**Igsf6 (Immunoglobulin superfamily member 6) in Mus musculus [P0C6B7]**

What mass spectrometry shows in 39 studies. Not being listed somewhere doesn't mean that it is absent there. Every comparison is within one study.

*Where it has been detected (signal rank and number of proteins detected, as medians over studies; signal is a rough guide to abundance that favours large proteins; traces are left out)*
• bone marrow inflammatory monocytes; no. 1200 of 6700 (1 study)
• splenic red pulp macrophages; no. 1200 of 6400 (1 study)
• liver-recruited macrophages; no. 1200 of 4600 (1 study)
• Hoxb8-derived neutrophils; no. 1200 of 3900 (1 study)
• peritoneal macrophages; no. 1600 of 6800 (1 study)
• bone marrow neutrophils; no. 1500 of 4000 (3 studies, 1000 to 1600)
• spinal cord macrophages; no. 2300 of 8400 (1 study)
• blood myeloid cells; no. 2100 of 6000 (1 study)
• bone marrow-derived dendritic cells; no. 1800 of 3200 (1 study)
• lung neutrophils; no. 2000 of 4200 (1 study)
• lineage-negative bone marrow cells; no. 2000 of 4000 (1 study)
• cultured microglia; no. 2700 of 7000 (1 study)
• AML cells; no. 2500 of 5600 (1 study)
• bone marrow monocytes; no. 2200 of 4100 (1 study)
• blood progenitor cells; no. 3300 of 8300 (1 study)
• peritoneal exudate cells; no. 2500 of 4700 (1 study)
• Hoxb8 progenitor cells; no. 2700 of 4800 (1 study)
• preosteoclasts; no. 3200 of 5600 (1 study)
• immortalized bone marrow-derived macrophages; no. 3100 of 5100 (1 study)
• J774A.1 cells; no. 3400 of 5900 (1 study)
• bone marrow-derived macrophages; no. 3600 of 6400 (4 studies, 2900 to 4300)
• immortalized macrophages; no. 3200 of 4900 (1 study)
• RAW264.7 cells; no. 3600 of 6200 (1 study)
• microglia; no. 3900 of 7000 (5 studies, 3400 to 5800)
• BV-2 cells; no. 4200 of 8100 (1 study)
• spleen; no. 4400 of 8300 (3 studies, 3700 to 4400)
• CD8+ T cells; no. 4300 of 7700 (1 study)
• IMG microglial cells; no. 4600 of 7700 (2 studies, 4100 to 5100)
• gonadal white adipocytes; no. 4800 of 7600 (1 study)

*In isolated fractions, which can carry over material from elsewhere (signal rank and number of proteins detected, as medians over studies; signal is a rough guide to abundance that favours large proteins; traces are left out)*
• bone marrow, membranes; no. 1600 of 8500 (1 study)

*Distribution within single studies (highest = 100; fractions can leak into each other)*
• cultured microglia 100, microglia 37, BV-2 cells 33

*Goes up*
• Compound 27 Elovl1 inhibitor (5 days) vs vehicle, in cytoplasmic fraction of bone marrow cells from INR leukemic mice co-cultured with bone marrow endothelial cells: 1.8-fold (n=3)
• day 4 neutrophils vs day 0 progenitors, control cells, in neutrophils differentiated from mouse Hoxb8 cells for 4 days vs mouse Hoxb8 cell-derived progenitors, before differentiation: 3.2-fold (n=3)
• LPS (6 h) vs untreated, in immortalised bone marrow-derived macrophages (iBMDM) from mice, control sgRNA: 1.6-fold (n=4)
• LPS (12 h) vs untreated, in immortalised bone marrow-derived macrophages (iBMDM) from mice, control sgRNA: 2-fold (n=4)
• Pkp2 conditional knockout vs control, in right ventricle of mice: 1.4-fold (n=5)

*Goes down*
• GATA-2 -77 enhancer mutant vs wild type, in FACS-sorted blood progenitor cells from mice: 1.7-fold (n=3)
• Pam3CSK4 priming then transfected Kdo2-lipid A vs untreated, in immortalized bone-marrow-derived macrophages from mice: quantified only in Untreated (n=3)
• APP NL-G-F knock-in vs wild type, 12 months old, in CD11b-positive microglia isolated from cerebrum of mice: 1.8-fold (n=3)

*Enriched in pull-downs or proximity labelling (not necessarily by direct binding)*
• hydroxylamine-treated vs no-hydroxylamine control, untreated cells, in acyl-biotin exchange pull-downs from immortalized mouse bone marrow-derived macrophages: quantified only in untreated HA+ (n=3)
• hydroxylamine-treated vs no-hydroxylamine control, LPS-stimulated cells, in acyl-biotin exchange pull-downs from immortalized mouse bone marrow-derived macrophages: quantified only in LPS HA+ (n=3)

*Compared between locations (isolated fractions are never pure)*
• pDC vs cDC2, in Mus musculus: 3.4-fold lower (n=4)